== gpmA (2,3-bisphosphoglycerate-dependent phosphoglycerate mutase), Lactococcus lactis [Q9CIM0] ==

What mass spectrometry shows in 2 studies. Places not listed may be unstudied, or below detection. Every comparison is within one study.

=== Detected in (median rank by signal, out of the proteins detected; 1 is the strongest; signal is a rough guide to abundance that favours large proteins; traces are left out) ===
  cultured cells — rank 28 of 890 (1 study)
  cultured cells — rank 99 of 1000 (1 study)

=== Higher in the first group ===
  Lactococcus lactis subsp. lactis biovar diacetylactis FM03 cells from lactose-limited chemostats | pH 8 vs pH 6 | 1.9-fold (n=4)